Title: Os02g0590400 (Acyltransferase (46.9 kD) (1H765)), Oryza sativa

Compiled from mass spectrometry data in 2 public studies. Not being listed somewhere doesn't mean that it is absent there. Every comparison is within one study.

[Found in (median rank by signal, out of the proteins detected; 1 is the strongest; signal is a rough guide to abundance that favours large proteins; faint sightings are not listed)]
shoot (Oryza sativa with Rhizoctonia solani) [rank 2500 of 4300 (1 study)]
shoot [rank 2600 of 4300 (1 study)]

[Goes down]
150 mM NaCl (12 h) vs untreated, in leaves of two-week-old hydroponically grown rice plants: 1.8× (n=3)